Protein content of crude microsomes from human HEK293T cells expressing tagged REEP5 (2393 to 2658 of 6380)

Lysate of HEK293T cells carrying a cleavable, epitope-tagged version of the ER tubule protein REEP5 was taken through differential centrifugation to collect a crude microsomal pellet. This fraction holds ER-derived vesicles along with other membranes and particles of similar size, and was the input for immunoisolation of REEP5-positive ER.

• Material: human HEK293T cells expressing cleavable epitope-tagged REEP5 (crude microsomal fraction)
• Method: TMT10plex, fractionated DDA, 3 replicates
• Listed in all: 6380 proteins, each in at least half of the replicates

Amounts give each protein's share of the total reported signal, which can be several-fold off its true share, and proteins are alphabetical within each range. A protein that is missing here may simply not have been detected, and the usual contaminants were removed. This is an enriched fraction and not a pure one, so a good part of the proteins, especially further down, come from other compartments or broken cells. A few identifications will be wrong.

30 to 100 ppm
• ACAT2 Acetyl-CoA acetyltransferase, cytosolic | usual location: cytoplasm and cytosol
• ADD1 Alpha-adducin | usual location: cytoplasm and cytoskeleton
• ADGRV1 Adhesion G-protein coupled receptor V1 | usual location: cell membrane and cell projection
• AKR7A2 Aflatoxin B1 aldehyde reductase member 2 | usual location: mitochondrion and Golgi
• ALG2 Alpha-1,3/1,6-mannosyltransferase ALG2 | usual location: endoplasmic reticulum
• ALKBH1 Nucleic acid dioxygenase ALKBH1 | usual location: nucleus and mitochondrion
• ANAPC2 Anaphase-promoting complex subunit 2
• APC Adenomatous polyposis coli protein | usual location: cell junction and adherens junction
• APRT Adenine phosphoribosyltransferase | usual location: cytoplasm
• ARFGAP1 ADP-ribosylation factor GTPase-activating protein 1 | usual location: cytoplasm and Golgi
• ARHGAP1 Rho GTPase-activating protein 1 | usual location: cytoplasm
• ARHGEF12 Rho guanine nucleotide exchange factor 12 | usual location: cytoplasm and membrane
• ARIH1 E3 ubiquitin-protein ligase ARIH1 | usual location: cytoplasm and nucleus
• ASCC1 Activating signal cointegrator 1 complex subunit 1 | usual location: nucleus
• ATAD1 Outer mitochondrial transmembrane helix translocase | usual location: mitochondrion and peroxisome
• ATP1B1 Sodium/potassium-transporting ATPase subunit beta-1 | usual location: cell membrane and apical cell membrane
• ATP5MC3 ATP synthase F(0) complex subunit C3, mitochondrial | usual location: mitochondrion
• ATP6V1D V-type proton ATPase subunit D | usual location: membrane and cytoplasmic vesicle
• ATP7B Copper-transporting ATPase 2 | usual location: Golgi and late endosome
• BCAT2 Branched-chain-amino-acid aminotransferase, mitochondrial | usual location: mitochondrion
• BRCA2 Breast cancer type 2 susceptibility protein | usual location: nucleus and cytoplasm
• BRD8 Bromodomain-containing protein 8 | usual location: nucleus
• BUB3 Mitotic checkpoint protein BUB3 | usual location: nucleus and chromosome
• CABIN1 Calcineurin-binding protein cabin-1 | usual location: nucleus
• CAP2 Adenylyl cyclase-associated protein 2 | usual location: cell membrane
• CBR3 Carbonyl reductase [NADPH] 3 | usual location: cytoplasm
• CBX3 Chromobox protein homolog 3 | usual location: nucleus
• CCDC137 Coiled-coil domain-containing protein 137 | usual location: chromosome
• CCNB2 G2/mitotic-specific cyclin-B2
• CCNT1 Cyclin-T1 | usual location: nucleus
• CCPG1 Cell cycle progression protein 1 | usual location: cytoplasmic granule membrane
• CDC34 Ubiquitin-conjugating enzyme E2 R1 | usual location: cytoplasm and nucleus
• CDR2 Cerebellar degeneration-related protein 2
• CEP55 Centrosomal protein of 55 kDa | usual location: cytoplasm and cytoskeleton
• CEP97 Centrosomal protein of 97 kDa | usual location: cytoplasm and cytoskeleton
• CEPT1 Choline/ethanolaminephosphotransferase 1 | usual location: endoplasmic reticulum and nucleus
• CGN Cingulin | usual location: cell junction and tight junction
• CHD6 Chromodomain-helicase-DNA-binding protein 6 | usual location: nucleus and nucleoplasm
• CHEK2 Serine/threonine-protein kinase Chk2 | usual location: nucleus and pml body
• CHLSN Protein cholesin | usual location: secreted
• CIRBP Cold-inducible RNA-binding protein | usual location: nucleus and nucleoplasm
• CPS1 Carbamoyl-phosphate synthase [ammonia], mitochondrial | usual location: mitochondrion and nucleus
• CPT2 Carnitine O-palmitoyltransferase 2, mitochondrial | usual location: mitochondrion
• CTNNA1 Catenin alpha-1 | usual location: cytoplasm and cytoskeleton
• CTNNB1 Catenin beta-1 | usual location: cytoplasm and nucleus
• CTSA Lysosomal protective protein | usual location: lysosome
• CUL7 Cullin-7 | usual location: cytoplasm and cytoskeleton
• CYRIB CYFIP-related Rac1 interactor B | usual location: membrane and mitochondrion
• CZIB CXXC motif containing zinc binding protein
• DCXR L-xylulose reductase | usual location: membrane
• DHRS7 Dehydrogenase/reductase SDR family member 7 | usual location: endoplasmic reticulum
• DHRS7B Dehydrogenase/reductase SDR family member 7B | usual location: endoplasmic reticulum
• DHX38 Pre-mRNA-splicing factor ATP-dependent RNA helicase PRP16 | usual location: nucleus
• DNAJB6 DnaJ homolog subfamily B member 6 | usual location: cytoplasm and perinuclear region
• DNAJC21 DnaJ homolog subfamily C member 21 | usual location: cytoplasm and nucleus
• DNM1 Dynamin-1 | usual location: cell membrane and membrane
• DPCD Protein DPCD
• DPH5 Diphthine methyl ester synthase
• DPP9 Dipeptidyl peptidase 9 | usual location: cytoplasm and cytosol
• DSTN Destrin
• DUS3L tRNA-dihydrouridine(47) synthase [NAD(P)(+)]-like
• ECH1 Delta(3,5)-Delta(2,4)-dienoyl-CoA isomerase, mitochondrial | usual location: mitochondrion and peroxisome
• EDEM3 ER degradation-enhancing alpha-mannosidase-like protein 3 | usual location: endoplasmic reticulum
• EED Polycomb protein EED | usual location: nucleus and chromosome
• EFL1 Elongation factor-like GTPase 1
• EHMT1 Histone-lysine N-methyltransferase EHMT1 | usual location: nucleus and chromosome
• EIF3K Eukaryotic translation initiation factor 3 subunit K | usual location: nucleus and cytoplasm
• EIF3M Eukaryotic translation initiation factor 3 subunit M | usual location: cytoplasm
• ELP2 Elongator complex protein 2 | usual location: cytoplasm and nucleus
• ENPP4 Bis(5'-adenosyl)-triphosphatase ENPP4 | usual location: cell membrane
• ERBB2 Receptor tyrosine-protein kinase erbB-2 | usual location: cell membrane and cell projection
• ERBIN Erbin | usual location: cell junction and hemidesmosome
• EXOC5 Exocyst complex component 5 | usual location: cytoplasm and midbody
• EXOSC3 Exosome complex component RRP40 | usual location: cytoplasm and nucleus
• FADS1 Acyl-CoA (8-3)-desaturase | usual location: endoplasmic reticulum and mitochondrion
• FAHD2A Oxaloacetate tautomerase FAHD2A, mitochondrial | usual location: mitochondrion
• FKBP8 Peptidyl-prolyl cis-trans isomerase FKBP8 | usual location: mitochondrion
• GFM1 Elongation factor G, mitochondrial | usual location: mitochondrion
• GGH Gamma-glutamyl hydrolase | usual location: secreted and extracellular space
• GIGYF2 GRB10-interacting GYF protein 2
• GINS1 DNA replication complex GINS protein PSF1 | usual location: nucleus and chromosome
• GIPC1 PDZ domain-containing protein GIPC1 | usual location: cytoplasm and membrane
• GMFB Glia maturation factor beta
• GMNN Geminin | usual location: cytoplasm and nucleus
• GNE Bifunctional UDP-N-acetylglucosamine 2-epimerase/N-acetylmannosamine kinase | usual location: cytoplasm and cytosol
• GPS1 COP9 signalosome complex subunit 1 | usual location: cytoplasm and nucleus
• GRHPR Glyoxylate reductase/hydroxypyruvate reductase
• GRIPAP1 GRIP1-associated protein 1 | usual location: early endosome membrane and recycling endosome membrane
• GSK3B Glycogen synthase kinase-3 beta | usual location: cytoplasm and nucleus
• GTF2E2 Transcription initiation factor IIE subunit beta | usual location: nucleus
• GTF2F2 General transcription factor IIF subunit 2 | usual location: nucleus
• GTF3C3 General transcription factor 3C polypeptide 3 | usual location: nucleus
• GXYLT1 Glucoside xylosyltransferase 1 | usual location: membrane
• HDGF Hepatoma-derived growth factor | usual location: nucleus and cytoplasm
• HDHD5 Haloacid dehalogenase-like hydrolase domain-containing 5
• HELQ Helicase POLQ-like | usual location: nucleus and chromosome
• HLCS Biotin--protein ligase | usual location: cytoplasm and mitochondrion
• HSPA14 Heat shock 70 kDa protein 14 | usual location: cytoplasm and cytosol
• HSPBP1 Hsp70-binding protein 1
• INPP5B Type II inositol 1,4,5-trisphosphate 5-phosphatase | usual location: cytoplasm and cytosol
• INTS13 Integrator complex subunit 13 | usual location: nucleus and cytoplasm
• IPO11 Importin-11 | usual location: cytoplasm and nucleus
• IQCB1 IQ calmodulin-binding motif-containing protein 1 | usual location: cytoplasm and cytoskeleton
• IQGAP2 Ras GTPase-activating-like protein IQGAP2
• JAM3 Junctional adhesion molecule C | usual location: cell membrane and cell junction
• KCTD3 BTB/POZ domain-containing protein KCTD3 | usual location: cell membrane
• KIF14 Kinesin-like protein KIF14 | usual location: nucleus and cytoplasm
• KIFC1 Kinesin-like protein KIFC1 | usual location: nucleus and cytoplasm
• LAMTOR2 Ragulator complex protein LAMTOR2 | usual location: late endosome membrane and lysosome
• LMTK2 Serine/threonine-protein kinase LMTK2 | usual location: membrane
• LRCH4 Leucine-rich repeat and calponin homology domain-containing protein 4 | usual location: cell membrane
• LRRC57 Leucine-rich repeat-containing protein 57 | usual location: membrane
• LYPLA1 Acyl-protein thioesterase 1 | usual location: cytoplasm and cell membrane
• LZTFL1 Leucine zipper transcription factor-like protein 1 | usual location: cytoplasm
• MAN2A1 Alpha-mannosidase 2 | usual location: Golgi
• MAP3K4 Mitogen-activated protein kinase kinase kinase 4 | usual location: cytoplasm and perinuclear region
• MAP7D3 MAP7 domain-containing protein 3 | usual location: cytoplasm and cytoskeleton
• MAPRE2 Microtubule-associated protein RP/EB family member 2 | usual location: cytoplasm and cytoskeleton
• MASTL Serine/threonine-protein kinase greatwall | usual location: cytoplasm and cytoskeleton
• ME2 NAD-dependent malic enzyme, mitochondrial | usual location: mitochondrion
• MGRN1 E3 ubiquitin-protein ligase MGRN1 | usual location: early endosome and cytoplasm
• MORC2 ATPase MORC2 | usual location: nucleus and cytoplasm
• MRPL2 Large ribosomal subunit protein uL2m | usual location: mitochondrion
• MRPS35 Small ribosomal subunit protein mS35 | usual location: mitochondrion
• MRTFA Myocardin-related transcription factor A | usual location: cytoplasm and nucleus
• MRTFB Myocardin-related transcription factor B | usual location: nucleus
• MTAP S-methyl-5'-thioadenosine phosphorylase | usual location: cytoplasm and nucleus
• NAA25 N-alpha-acetyltransferase 25, NatB auxiliary subunit | usual location: cytoplasm
• NAA35 N-alpha-acetyltransferase 35, NatC auxiliary subunit | usual location: cytoplasm
• NCBP2 Nuclear cap-binding protein subunit 2 | usual location: nucleus and cytoplasm
• NDRG3 Protein NDRG3
• NDUFS4 NADH dehydrogenase [ubiquinone] iron-sulfur protein 4, mitochondrial | usual location: mitochondrion
• NEK9 Serine/threonine-protein kinase Nek9 | usual location: cytoplasm and nucleus
• NF1 Neurofibromin | usual location: nucleus and nucleolus
• NIT1 Deaminated glutathione amidase | usual location: mitochondrion and cytoplasm
• NLE1 Notchless protein homolog 1 | usual location: nucleus and nucleolus
• NOTCH1 Neurogenic locus notch homolog protein 1 | usual location: cell membrane and late endosome membrane
• NOTCH3 Neurogenic locus notch homolog protein 3 | usual location: cell membrane and nucleus
• NT5DC2 5'-nucleotidase domain-containing protein 2 | usual location: cytoplasm
• NTPCR Cancer-related nucleoside-triphosphatase
• NUMB Protein numb homolog | usual location: cell membrane and endosome membrane
• NUP37 Nucleoporin Nup37 | usual location: chromosome and centromere
• OSBPL9 Oxysterol-binding protein-related protein 9 | usual location: late endosome membrane and Golgi
• OXA1L Mitochondrial inner membrane protein OXA1L | usual location: mitochondrion
• PAFAH1B3 Platelet-activating factor acetylhydrolase IB subunit alpha1 | usual location: cytoplasm
• PALLD Palladin | usual location: cytoplasm and cytoskeleton
• PANK4 4'-phosphopantetheine phosphatase | usual location: cytoplasm
• PAPSS2 Bifunctional 3'-phosphoadenosine 5'-phosphosulfate synthase 2
• PCF11 Pre-mRNA cleavage complex 2 protein Pcf11 | usual location: nucleus
• PCYT1A Choline-phosphate cytidylyltransferase A | usual location: cytoplasm and cytosol
• PCYT2 Ethanolamine-phosphate cytidylyltransferase
• PHPT1 14 kDa phosphohistidine phosphatase | usual location: cytoplasm
• PHYH Phytanoyl-CoA dioxygenase, peroxisomal | usual location: peroxisome
• PIGA Phosphatidylinositol N-acetylglucosaminyltransferase subunit A | usual location: endoplasmic reticulum
• PIGU GPI-anchor transamidase component PIGU | usual location: endoplasmic reticulum
• PIK3R1 Phosphatidylinositol 3-kinase regulatory subunit alpha
• PKN1 Serine/threonine-protein kinase N1 | usual location: cytoplasm and nucleus
• PLEKHA5 Pleckstrin homology domain-containing family A member 5 | usual location: cytoplasm
• PNPT1 Polyribonucleotide nucleotidyltransferase 1, mitochondrial | usual location: cytoplasm and mitochondrion
• POFUT1 GDP-fucose protein O-fucosyltransferase 1 | usual location: endoplasmic reticulum
• POLR3B DNA-directed RNA polymerase III subunit RPC2 | usual location: nucleus and cytoplasm
• PPP1R8 Nuclear inhibitor of protein phosphatase 1 | usual location: nucleus and cytoplasm
• PPP1R9B Neurabin-2 | usual location: cytoplasm and cytoskeleton
• PPP2R5E Serine/threonine-protein phosphatase 2A 56 kDa regulatory subunit epsilon isoform | usual location: cytoplasm
• PPP6C Serine/threonine-protein phosphatase 6 catalytic subunit | usual location: mitochondrion and cytoplasm
• PREPL Prolyl endopeptidase-like | usual location: cytoplasm and cytosol
• PRKAG1 5'-AMP-activated protein kinase subunit gamma-1
• PRPF39 Pre-mRNA-processing factor 39 | usual location: nucleus
• PRPS2 Ribose-phosphate pyrophosphokinase 2
• PTGES2 Prostaglandin E synthase 2 | usual location: Golgi and cytoplasm
• PTPN23 Tyrosine-protein phosphatase non-receptor type 23 | usual location: nucleus and cytoplasm
• PUS1 Pseudouridylate synthase 1 homolog | usual location: mitochondrion and nucleus
• QPCTL Glutaminyl-peptide cyclotransferase-like protein | usual location: Golgi
• QSOX2 Sulfhydryl oxidase 2 | usual location: membrane and secreted
• RABGGTB Geranylgeranyl transferase type-2 subunit beta
• RABL3 Rab-like protein 3
• RADX RPA-related protein RADX | usual location: chromosome
• RALB Ras-related protein Ral-B | usual location: cell membrane and midbody
• RALBP1 RalA-binding protein 1 | usual location: cell membrane and cytoplasm
• RCOR3 REST corepressor 3 | usual location: nucleus
• RELL1 RELT-like protein 1 | usual location: cell membrane
• REXO2 Oligoribonuclease, mitochondrial | usual location: mitochondrion and cytoplasm
• RFC5 Replication factor C subunit 5 | usual location: nucleus
• RFK Riboflavin kinase | usual location: cytoplasm
• RFT1 Man(5)GlcNAc(2)-PP-dolichol translocation protein RFT1 | usual location: endoplasmic reticulum
• RHEB GTP-binding protein Rheb | usual location: endomembrane system and lysosome
• RIOK2 Serine/threonine-protein kinase RIO2 | usual location: cytoplasm
• RP2 Protein XRP2 | usual location: cell membrane and cell projection
• RPS6KA4 Ribosomal protein S6 kinase alpha-4 | usual location: nucleus
• RPS6KA5 Ribosomal protein S6 kinase alpha-5 | usual location: nucleus and cytoplasm
• RTF2 Replication termination factor 2 | usual location: chromosome
• RUSF1 RUS family member 1 | usual location: membrane
• SAR1B Small COPII coat GTPase SAR1B | usual location: endoplasmic reticulum and Golgi
• SC5D Lathosterol oxidase | usual location: endoplasmic reticulum
• SCAF1 Splicing factor, arginine/serine-rich 19 | usual location: nucleus
• SCAF4 SR-related and CTD-associated factor 4 | usual location: nucleus
• SCFD2 Sec1 family domain-containing protein 2
• SDF2L1 Stromal cell-derived factor 2-like protein 1 | usual location: endoplasmic reticulum
• SHTN1 Shootin-1 | usual location: perikaryon and cell projection
• SLC25A24 Mitochondrial adenyl nucleotide antiporter SLC25A24 | usual location: mitochondrion
• SLC27A1 Long-chain fatty acid transport protein 1 | usual location: cell membrane and endomembrane system
• SLC7A2 Cationic amino acid transporter 2 | usual location: cell membrane
• SLU7 Pre-mRNA-splicing factor SLU7 | usual location: nucleus and cytoplasm
• SMG1 Serine/threonine-protein kinase SMG1 | usual location: nucleus and cytoplasm
• SMS Spermine synthase
• SNAP47 Synaptosomal-associated protein 47 | usual location: endomembrane system and cytoplasm
• SNTB2 Beta-2-syntrophin | usual location: membrane and cytoplasmic vesicle
• SPECC1 Cytospin-B | usual location: nucleus and membrane
• SRP9 Signal recognition particle 9 kDa protein | usual location: cytoplasm
• STAMBP STAM-binding protein | usual location: nucleus and membrane
• STBD1 Starch-binding domain-containing protein 1 | usual location: preautophagosomal structure membrane and endoplasmic reticulum
• STEEP1 STING ER exit protein | usual location: cytoplasm and endoplasmic reticulum
• STK10 Serine/threonine-protein kinase 10 | usual location: cell membrane
• STRN4 Striatin-4 | usual location: cytoplasm
• STX12 Syntaxin-12 | usual location: endosome membrane and Golgi
• SUCLG1 Succinate--CoA ligase [ADP/GDP-forming] subunit alpha, mitochondrial | usual location: mitochondrion
• SUMO1 Small ubiquitin-related modifier 1 | usual location: nucleus and cytoplasm
• TACC3 Transforming acidic coiled-coil-containing protein 3 | usual location: cytoplasm and cytoskeleton
• TATDN1 Deoxyribonuclease TATDN1 | usual location: nucleus
• TAX1BP1 Tax1-binding protein 1 | usual location: cytoplasm and mitochondrion
• TBC1D4 TBC1 domain family member 4 | usual location: cytoplasm
• TCEA1 Transcription elongation factor A protein 1 | usual location: nucleus
• TENM3 Teneurin-3 | usual location: cell membrane and cell projection
• TES Testin | usual location: cytoplasm and cell junction
• THOC6 THO complex subunit 6 | usual location: nucleus
• TIAL1 Nucleolysin TIAR | usual location: nucleus and cytoplasm
• TMEM106C Transmembrane protein 106C | usual location: endoplasmic reticulum and membrane
• TMEM201 Transmembrane protein 201 | usual location: nucleus and cytoplasm
• TMEM259 Membralin | usual location: endoplasmic reticulum
• TMEM30A Cell cycle control protein 50A | usual location: membrane and cell membrane
• TMEM9 Proton-transporting V-type ATPase complex assembly regulator TMEM9 | usual location: lysosome and late endosome membrane
• TOLLIP Toll-interacting protein | usual location: cytoplasm and endosome
• TOR1B Torsin-1B | usual location: endoplasmic reticulum and nucleus
• TP53I11 Tumor protein p53-inducible protein 11 | usual location: membrane
• TPD52L2 Tumor protein D54
• TPM1 Tropomyosin alpha-1 chain | usual location: cytoplasm and cytoskeleton
• TPX2 Targeting protein for Xklp2 | usual location: nucleus and cytoplasm
• TRIM33 E3 ubiquitin-protein ligase TRIM33 | usual location: nucleus
• TRIP11 Thyroid receptor-interacting protein 11 | usual location: Golgi and cytoplasm
• TRNT1 CCA tRNA nucleotidyltransferase 1, mitochondrial | usual location: mitochondrion and cytoplasm
• TTC28 Tetratricopeptide repeat protein 28 | usual location: cytoplasm and cytoskeleton
• UBE2A Ubiquitin-conjugating enzyme E2 A | usual location: late endosome and lysosome
• UBE2J1 Ubiquitin-conjugating enzyme E2 J1 | usual location: endoplasmic reticulum
• UBE2N Ubiquitin-conjugating enzyme E2 N | usual location: nucleus and cytoplasm
• UBQLN4 Ubiquilin-4 | usual location: nucleus and cytoplasm
• UFC1 Ubiquitin-fold modifier-conjugating enzyme 1
• UQCRC2 Cytochrome b-c1 complex subunit 2, mitochondrial | usual location: mitochondrion
• VBP1 Prefoldin subunit 3 | usual location: cytoplasm and nucleus
• VPS13A Intermembrane lipid transfer protein VPS13A | usual location: mitochondrion and endoplasmic reticulum
• VPS26B Vacuolar protein sorting-associated protein 26B | usual location: cytoplasm and membrane
• VPS36 Vacuolar protein-sorting-associated protein 36 | usual location: cytoplasm and endosome
• VTI1A Vesicle transport through interaction with t-SNAREs homolog 1A | usual location: cytoplasmic vesicle and Golgi
• WAPL Wings apart-like protein homolog | usual location: nucleus and chromosome
• WASHC2C WASH complex subunit 2C | usual location: early endosome membrane and cell membrane
• XPO7 Exportin-7 | usual location: cytoplasm and nucleus
• YJU2 Splicing factor YJU2 | usual location: nucleus
• YME1L1 ATP-dependent zinc metalloprotease YME1L1 | usual location: mitochondrion
• YTHDF3 YTH domain-containing family protein 3 | usual location: cytoplasm and cytosol
• ZCCHC8 Zinc finger CCHC domain-containing protein 8 | usual location: nucleus and nucleoplasm
• ZDHHC5 Palmitoyltransferase ZDHHC5 | usual location: cell membrane and synapse
• ZFC3H1 Zinc finger C3H1 domain-containing protein | usual location: nucleus
• ZFHX4 Zinc finger homeobox protein 4 | usual location: nucleus
• ZFYVE16 Zinc finger FYVE domain-containing protein 16 | usual location: cytoplasm and early endosome membrane
• ZMYM1 Zinc finger MYM-type protein 1 | usual location: nucleus
• ZMYM4 Zinc finger MYM-type protein 4
• ZNF516 Zinc finger protein 516 | usual location: nucleus